**Arabidopsis thaliana 26S proteasome non-ATPase regulatory subunit 11 homolog (RPN6)**

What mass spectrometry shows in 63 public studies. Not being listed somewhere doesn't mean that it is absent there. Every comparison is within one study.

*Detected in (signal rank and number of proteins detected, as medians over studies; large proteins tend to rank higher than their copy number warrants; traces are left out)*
  cell suspension culture; no. 450 of 4800 (1 study)
  root; no. 650 of 5700 (6 studies, 180 to 1700)
  cultured cells; no. 640 of 3500 (3 studies, 380 to 870)
  seedling; no. 740 of 4300 (17 studies, middle half 630 to 960)
  seedling (Arabidopsis thaliana with Actinacidiphila cocklensis); no. 550 of 2400 (1 study)
  seedling (Arabidopsis thaliana with Actinacidiphila bryophytorum); no. 580 of 2400 (1 study)
  rosette; no. 690 of 3100 (4 studies, 410 to 1200)
  whole plant; no. 870 of 4600 (5 studies, 390 to 1500)
  dry seed; no. 770 of 2800 (1 study)
  seed; no. 560 of 1400 (3 studies, 260 to 680)
  mature pollen; no. 960 of 3700 (1 study)
  shoot; no. 1100 of 4400 (5 studies, 720 to 1400)
  leaf epidermis (Arabidopsis thaliana with Fusarium graminearum); no. 1000 of 3600 (1 study)
  leaf; no. 1000 of 2700 (10 studies, middle half 780 to 1200)
  leaf epidermis; no. 1300 of 3700 (1 study)
  embryo; no. 1000 of 1900 (1 study)

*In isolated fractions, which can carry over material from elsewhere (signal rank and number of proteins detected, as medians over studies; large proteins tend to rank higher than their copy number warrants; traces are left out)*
  cultured cells, clathrin-coated vesicles; no. 110 of 3400 (1 study)
  cell suspension culture, soluble fraction; no. 280 of 6000 (1 study)
  cotyledon, soluble fraction; no. 320 of 1800 (1 study)
  seed, polysomes; no. 610 of 6400 (1 study)
  seed, monosomes; no. 730 of 6300 (1 study)
  inflorescence, nuclei-enriched extract; no. 680 of 3200 (1 study)

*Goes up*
  imbibed (48 h) vs freshly harvested seeds, polysomal fraction, in seeds of Arabidopsis thaliana accession Col-0: 9x (n=3)

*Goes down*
  48 h vs 26 h after imbibition, in seeds of Arabidopsis thaliana Col-0: 1.8x (n=3)
  72 h vs 48 h after imbibition, in seeds of Arabidopsis thaliana Col-0: 4.2x (n=3)

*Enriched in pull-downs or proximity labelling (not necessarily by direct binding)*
  FLAG-tagged wild-type HSP70-1 pull-down vs untagged control, in anti-FLAG pull-downs from roots of Arabidopsis thaliana fei1fei2 seedlings: 3.6x (n=6)
  PAG1 pull-down vs untagged Col-0 control, both without ATP, in affinity purifications from Arabidopsis thaliana seedlings: 22x (n=3)
  RPT4a pull-down vs untagged Col-0 control, both without ATP, in affinity purifications from Arabidopsis thaliana seedlings: 110x (n=3)
  RPT4b pull-down vs untagged Col-0 control, both without ATP, in affinity purifications from Arabidopsis thaliana seedlings: 67x (n=3)
  PAG1 pull-down vs untagged Col-0 control, both with ATP, in affinity purifications from Arabidopsis thaliana seedlings: 76x (n=3)
  RPT4a pull-down vs untagged Col-0 control, both with ATP, in affinity purifications from Arabidopsis thaliana seedlings: 170x (n=3)
  3HA-FBW2 pull-down vs Col-0 control, in anti-HA immunoprecipitates from Arabidopsis thaliana seedlings: quantified only in FBW2 bait (n=4)
  3HA-FBW2 pull-down in ago1-27 mutant vs Col-0 control, in anti-HA immunoprecipitates from Arabidopsis thaliana seedlings: quantified only in FBW2 in ago1-27 (n=4)
  AP-3β-GFP pull-down vs GFP alone, in anti-GFP pull-downs from 7-day-old Arabidopsis thaliana seedlings expressing AP-3β-GFP vs anti-GFP pull-downs from 7-day-old Arabidopsis thaliana seedlings expressing GFP: quantified only in AP-3β-GFP (n=2)
  SWP73B-YFP pull-down vs YFP-only control, in anti-GFP pull-downs from three-week-old Arabidopsis thaliana plants: 2.6x (n=6)
  TML-GFP pull-down vs Col-0 control pull-down, in anti-GFP pull-downs from 5-day-old Arabidopsis thaliana seedlings: 4x (n=3)
  TML-AP-2μ-linker-GFP pull-down vs Col-0 control pull-down, in anti-GFP pull-downs from 5-day-old Arabidopsis thaliana seedlings: 9.7x (n=3)